Title: Bos taurus RAB23 – RAB23, member RAS onco family

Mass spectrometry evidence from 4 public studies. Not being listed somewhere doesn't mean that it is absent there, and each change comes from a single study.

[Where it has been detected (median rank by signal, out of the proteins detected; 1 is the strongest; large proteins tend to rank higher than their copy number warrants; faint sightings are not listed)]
* arcuate nucleus — no. 1600 of 4300 (1 study)
* testis — no. 2900 of 4400 (1 study)
* kidney — no. 3700 of 5200 (1 study)

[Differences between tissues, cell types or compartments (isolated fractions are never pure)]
* endometrium vs oviduct, in Bos taurus decellularized extracellular matrix: 1.9× lower (n=10)